## Bos taurus Large ribosomal subunit protein uL1m (MRPL1)

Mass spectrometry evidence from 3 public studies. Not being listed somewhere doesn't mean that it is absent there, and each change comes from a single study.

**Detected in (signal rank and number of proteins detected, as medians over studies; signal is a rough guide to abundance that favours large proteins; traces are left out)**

- blastocyst | #1500 of 2300 (1 study)
- kidney | #2600 of 5200 (1 study)

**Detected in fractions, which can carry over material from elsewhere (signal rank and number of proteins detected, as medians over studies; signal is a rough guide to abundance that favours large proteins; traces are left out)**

- heart, mitochondria | #550 of 3500 (1 study)